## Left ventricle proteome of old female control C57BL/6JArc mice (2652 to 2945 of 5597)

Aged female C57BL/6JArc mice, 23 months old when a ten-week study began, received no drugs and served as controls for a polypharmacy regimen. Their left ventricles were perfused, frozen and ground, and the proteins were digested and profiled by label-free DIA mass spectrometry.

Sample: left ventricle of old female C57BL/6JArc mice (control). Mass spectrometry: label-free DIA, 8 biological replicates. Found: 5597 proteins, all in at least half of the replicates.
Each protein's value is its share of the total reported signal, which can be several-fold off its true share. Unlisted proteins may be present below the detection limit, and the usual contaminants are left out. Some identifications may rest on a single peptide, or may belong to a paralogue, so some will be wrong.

- Enah [Q03173]	16 ppm
- Spcs3 [Q6ZWQ7]	16 ppm
- Tapt1 [Q4VBD2]	16 ppm
- Gapvd1 [Q6PAR5]	16 ppm
- Podxl [Q9R0M4]	16 ppm
- Fnta [Q61239]	16 ppm
- Selenoo [Q9DBC0]	16 ppm
- Gpsm1 [Q6IR34]	16 ppm
- U2af1 [Q9D883]	16 ppm
- Faf2 [Q3TDN2]	16 ppm
- Bicd2 [Q921C5]	16 ppm
- Nt5c1a [A3KFX0]	16 ppm
- Q91V76 (Ester hydrolase C11orf54 homolog)	16 ppm
- Hm13 [Q9D8V0]	16 ppm
- Slc25a10 [Q9QZD8]	16 ppm
- Mlf1 [Q9QWV4]	16 ppm
- Ddx17 [Q501J6]	16 ppm
- Osgep [Q8BWU5]	16 ppm
- Sh3kbp1 [Q8R550]	16 ppm
- Snx12 [O70493]	16 ppm
- Otud6b [Q8K2H2]	16 ppm
- Klkb1 [P26262]	16 ppm
- Epm2a [Q9WUA5]	16 ppm
- Rpl39 [P62892]	15 ppm
- Mrps26 [Q80ZS3]	15 ppm
- Lgals9 [O08573]	15 ppm
- Hopx [Q8R1H0]	15 ppm
- Foxred1 [Q3TQB2]	15 ppm
- Kif1c [O35071]	15 ppm
- Txndc5 [Q91W90]	15 ppm
- Api5 [O35841]	15 ppm
- Vamp5 [Q9Z2P8]	15 ppm
- Pcnp [Q6P8I4]	15 ppm
- Ndufaf6 [A2AIL4]	15 ppm
- Actl6a [Q9Z2N8]	15 ppm
- Cacna1c [Q01815]	15 ppm
- Fars2 [Q99M01]	15 ppm
- Col5a1 [O88207]	15 ppm, detected in 6 of 8
- Hspa2 [P17156]	15 ppm
- Celf2 [Q9Z0H4]	15 ppm
- Hectd1 [Q69ZR2]	15 ppm
- Mbl2 [P41317]	15 ppm
- Epn1 [Q80VP1]	15 ppm
- Ache [P21836]	15 ppm, detected in 5 of 8
- Afm [O89020]	15 ppm
- Cdc42ep1 [Q91W92]	15 ppm
- Pam [P97467]	15 ppm
- Rock2 [P70336]	15 ppm
- Strn [O55106]	15 ppm
- Kifbp [Q6ZPU9]	15 ppm
- Fmo5 [P97872]	15 ppm
- Nudt16 [Q6P3D0]	15 ppm
- Cars1 [Q9ER72]	15 ppm
- Bst2 [Q8R2Q8]	15 ppm
- Tstd3 [Q9D0B5]	15 ppm
- Nckap1 [P28660]	15 ppm
- Tcea1 [P10711]	15 ppm
- Usp7 [Q6A4J8]	15 ppm
- Usp15 [Q8R5H1]	15 ppm
- Gphn [Q8BUV3]	15 ppm
- Col6a6 [Q8C6K9]	15 ppm
- Lims2 [Q91XD2]	15 ppm
- Kank3 [Q9Z1P7]	15 ppm
- Ube2g1 [P62254]	15 ppm
- Marchf5 [Q3KNM2]	15 ppm
- Asl [Q91YI0]	15 ppm
- Snap47 [Q8R570]	15 ppm
- Cyp2b10 [P12791]	15 ppm
- Itsn1 [Q9Z0R4]	15 ppm
- Insr [P15208]	15 ppm
- Agfg1 [Q8K2K6]	15 ppm
- Chmp2b [Q8BJF9]	15 ppm
- Manba [Q8K2I4]	15 ppm
- Thtpa [Q8JZL3]	15 ppm
- Hnrnpdl [Q9Z130]	15 ppm
- Erh [P84089]	15 ppm
- Frmd5 [Q6P5H6]	15 ppm
- Pex14 [Q9R0A0]	15 ppm
- Tmem167a [Q9CR64]	15 ppm
- Prorsd1 [Q9D820]	15 ppm
- Sec16a [E9QAT4]	15 ppm
- Agps [Q8C0I1]	15 ppm
- Hdgfl3 [Q9JMG7]	15 ppm
- Arl3 [Q9WUL7]	15 ppm
- Aldh1l2 [Q8K009]	15 ppm
- Mpp1 [P70290]	15 ppm
- Pnpo [Q91XF0]	15 ppm
- Fyn [P39688]	15 ppm
- Pdlim7 [Q3TJD7]	15 ppm
- Fam234a [Q8C0Z1]	15 ppm
- Fem1aa [Q9Z2G1]	15 ppm
- Hkdc1 [Q91W97]	15 ppm
- Exoc4 [O35382]	15 ppm
- Urod [P70697]	15 ppm
- Prune2 [Q52KR3]	15 ppm
- Mindy1 [Q76LS9]	14 ppm
- Atl2 [Q6PA06]	14 ppm
- Chil3 [O35744]	14 ppm
- Gucy1b1 [O54865]	14 ppm
- Snap23 [O09044]	14 ppm
- Mocs3 [A2BDX3]	14 ppm
- Abraxas2 [Q3TCJ1]	14 ppm
- Dusp23 [Q6NT99]	14 ppm
- Thnsl1 [Q8BH55]	14 ppm
- Otud4 [B2RRE7]	14 ppm
- Rftn1 [Q6A0D4]	14 ppm
- Mcu [Q3UMR5]	14 ppm
- Dmpk [P54265]	14 ppm
- Cpne1 [Q8C166]	14 ppm
- Jagn1 [Q5XKN4]	14 ppm
- Pbxip1 [Q3TVI8]	14 ppm
- Ubac2 [Q8R1K1]	14 ppm, detected in 7 of 8
- Acot11 [Q8VHQ9]	14 ppm
- Mul1 [Q8VCM5]	14 ppm
- Tesc [Q9JKL5]	14 ppm
- Eef1akmt1 [Q9CY45]	14 ppm
- Lztfl1 [Q9JHQ5]	14 ppm
- Dnajc3 [Q91YW3]	14 ppm
- Ppp6c [Q9CQR6]	14 ppm
- Pecr [Q99MZ7]	14 ppm
- Icam2 [P35330]	14 ppm
- Dop1a [Q8BL99]	14 ppm, detected in 7 of 8
- Prkacb [P68181]	14 ppm
- Cxadr [P97792]	14 ppm
- Mapk12 [O08911]	14 ppm
- Nisch [Q80TM9]	14 ppm
- Prkg1 [P0C605]	14 ppm
- Myo1d [Q5SYD0]	14 ppm
- Srp54 [P14576]	14 ppm
- M6pr [P24668]	14 ppm
- Sf3a1 [Q8K4Z5]	14 ppm
- Bzw1 [Q9CQC6]	14 ppm
- Dcun1d4 [Q8CCA0]	14 ppm, detected in 7 of 8
- Abcf2 [Q99LE6]	14 ppm
- Psmb8 [P28063]	14 ppm
- Rilp [Q5ND29]	14 ppm
- Smap2 [Q7TN29]	14 ppm
- Wwp1 [Q8BZZ3]	14 ppm
- Trmu [Q9DAT5]	14 ppm
- Plbd1 [Q8VCI0]	14 ppm
- Exoc8 [Q6PGF7]	14 ppm
- Gcn1 [E9PVA8]	14 ppm
- Cox16 [Q9CR63]	14 ppm
- Chmp3 [Q9CQ10]	14 ppm
- Abhd18 [Q8C1A9]	14 ppm
- Rab9a [Q9R0M6]	14 ppm
- Rhob [P62746]	14 ppm
- Sik3 [Q6P4S6]	14 ppm
- Gnl1 [P36916]	14 ppm
- Ostc [Q78XF5]	14 ppm
- P01660 (Ig kappa chain V-III region PC 3741/TEPC 111)	14 ppm, detected in 7 of 8
- Slc12a4 [Q9JIS8]	14 ppm
- Ssrp1 [Q08943]	14 ppm
- Cc2d1a [Q8K1A6]	14 ppm
- Tm9sf4 [Q8BH24]	14 ppm
- Rnf123 [Q5XPI3]	14 ppm
- Dnajb11 [Q99KV1]	14 ppm
- Eef1e1 [Q9D1M4]	14 ppm
- Rab4b [Q91ZR1]	14 ppm
- Ak5 [Q920P5]	14 ppm
- Ppm1f [Q8CGA0]	14 ppm
- Commd3 [Q63829]	14 ppm
- Pdgfrb [P05622]	14 ppm
- Pdxdc1 [Q99K01]	14 ppm
- Mrps33 [Q9D2R8]	14 ppm
- Rgn [Q64374]	14 ppm, detected in 7 of 8
- Sra1 [Q80VJ2]	14 ppm
- Tmem201 [A2A8U2]	14 ppm
- Nudcd3 [Q8R1N4]	14 ppm
- Ppp3cb [P48453]	14 ppm
- Ddx21 [Q9JIK5]	14 ppm
- Cd59a [O55186]	14 ppm, detected in 7 of 8
- Aars2 [Q14CH7]	14 ppm
- Nrbp2 [Q91V36]	14 ppm
- Psmf1 [Q8BHL8]	14 ppm
- Mospd1 [Q8VEL0]	14 ppm
- Arhgdib [Q61599]	14 ppm
- Ptpmt1 [Q66GT5]	14 ppm
- Serpina3m [Q03734]	14 ppm
- Pde6d [O55057]	14 ppm
- Ceacam1 [P31809]	14 ppm
- Mtpap [Q9D0D3]	14 ppm
- Ninl [Q6ZQ12]	14 ppm, detected in 7 of 8
- Hat1 [Q8BY71]	14 ppm, detected in 5 of 8
- Tmprss13 [Q5U405]	14 ppm
- Trak1 [Q6PD31]	14 ppm
- Chchd1 [Q9CQA6]	14 ppm
- Ctss [O70370]	14 ppm
- Pctp [P53808]	14 ppm
- Fxr2 [Q9WVR4]	14 ppm
- Snapin [Q9Z266]	14 ppm
- Ilvbl [Q8BU33]	14 ppm
- Stxbp3 [Q60770]	14 ppm
- Atp6v1f [Q9D1K2]	14 ppm
- Igkv5-48 [P01642]	14 ppm, detected in 7 of 8
- Naa50 [Q6PGB6]	14 ppm
- Ube2b [P63147]	14 ppm, detected in 7 of 8
- Tsr1 [Q5SWD9]	14 ppm
- Slc25a35 [Q5SWT3]	14 ppm
- Nptn [P97300]	14 ppm
- Slc28a2 [O88627]	14 ppm
- Serping1 [P97290]	13 ppm
- Srp9 [P49962]	13 ppm
- Ppp2cb [P62715]	13 ppm
- Postn [Q62009]	13 ppm
- Manf [Q9CXI5]	13 ppm
- Retreg1 [Q8VE91]	13 ppm
- Phkg1 [P07934]	13 ppm
- Hook3 [Q8BUK6]	13 ppm
- Cds2 [Q99L43]	13 ppm
- Washc2 [Q6PGL7]	13 ppm
- Srm [Q64674]	13 ppm
- Ccdc25 [Q78PG9]	13 ppm
- Mapk9 [Q9WTU6]	13 ppm
- Hdhd3 [Q9CYW4]	13 ppm
- Thrap3 [Q569Z6]	13 ppm
- Ubr3 [Q5U430]	13 ppm
- Snrpf [P62307]	13 ppm
- S100a4 [P07091]	13 ppm
- Tbcc [Q8VCN9]	13 ppm
- Pisd [Q8BSF4]	13 ppm
- Cpeb3 [Q7TN99]	13 ppm
- Sf1 [Q64213]	13 ppm
- Dusp28 [Q8BTR5]	13 ppm
- Ankh [Q9JHZ2]	13 ppm
- Tcp11l2 [Q8K1H7]	13 ppm
- Mettl26 [Q9DCS2]	13 ppm
- Dcps [Q9DAR7]	13 ppm
- Arf6 [P62331]	13 ppm
- Gtf2i [Q9ESZ8]	13 ppm
- Qsox1 [Q8BND5]	13 ppm
- Nrdc [Q8BHG1]	13 ppm
- Akt1s1 [Q9D1F4]	13 ppm
- Bpifa3 [Q9D9J8]	13 ppm, detected in 7 of 8
- Trim47 [Q8C0E3]	13 ppm
- Gbp2 [Q9Z0E6]	13 ppm
- Tcea3 [P23881]	13 ppm
- Rps24 [P62849]	13 ppm
- Pxn [Q8VI36]	13 ppm
- Ube2d2 [P62838]	13 ppm, detected in 6 of 8
- Tamm41 [Q3TUH1]	13 ppm
- S100a11 [P50543]	13 ppm, detected in 7 of 8
- Ap1g1 [P22892]	13 ppm
- TCAIM [Q66JZ4]	13 ppm
- Mybbp1a [Q7TPV4]	13 ppm
- FAM120A [Q6A0A9]	13 ppm
- Srsf10 [Q9R0U0]	13 ppm
- Ptk2 [P34152]	13 ppm
- Nfib [P97863]	13 ppm
- Ctsh [P49935]	13 ppm
- Rap1gds1 [E9Q912]	13 ppm
- Dynll1 [P63168]	13 ppm
- Crbn [Q8C7D2]	13 ppm
- Tacc1 [Q6Y685]	13 ppm, detected in 7 of 8
- Ttc1 [Q91Z38]	13 ppm
- Efnb1 [P52795]	13 ppm
- Arfgef2 [A2A5R2]	13 ppm
- Tnpo3 [Q6P2B1]	13 ppm
- Gmpr2 [Q99L27]	13 ppm
- Rabggtb [P53612]	13 ppm
- Pigs [Q6PD26]	13 ppm
- Tial1 [P70318]	13 ppm
- Naa10 [Q9QY36]	13 ppm
- C5 [P06684]	13 ppm
- Tgfbi [P82198]	13 ppm
- G0s2 [Q61585]	13 ppm
- Akt2 [Q60823]	13 ppm
- Rela [Q04207]	13 ppm
- Lmf1 [Q3U3R4]	13 ppm
- Atp6ap1 [Q9R1Q9]	13 ppm
- Lipe [P54310]	13 ppm
- Cnst [Q8CBC4]	13 ppm
- Vps18 [Q8R307]	13 ppm
- Filip1 [Q9CS72]	13 ppm
- Pds5a [Q6A026]	13 ppm
- Nek9 [Q8K1R7]	13 ppm
- Shank3 [Q4ACU6]	13 ppm
- Atxn2l [Q7TQH0]	13 ppm
- Hcls1 [P49710]	13 ppm
- Hypk [Q9CR41]	13 ppm
- Pklr [P53657]	13 ppm
- Commd10 [Q8JZY2]	13 ppm
- Stx8 [O88983]	13 ppm
- Ubac1 [Q8VDI7]	13 ppm
- F9 [P16294]	13 ppm
- Agpat1 [O35083]	13 ppm
- Sirpa [P97797]	13 ppm
- Mtus1 [Q5HZI1]	13 ppm
- Obsl1 [D3YYU8]	13 ppm
- Sgpl1 [Q8R0X7]	13 ppm
- Ckap5 [A2AGT5]	13 ppm
- Arfgap2 [Q99K28]	13 ppm
- Cad [B2RQC6]	12 ppm
- Pgm3 [Q9CYR6]	12 ppm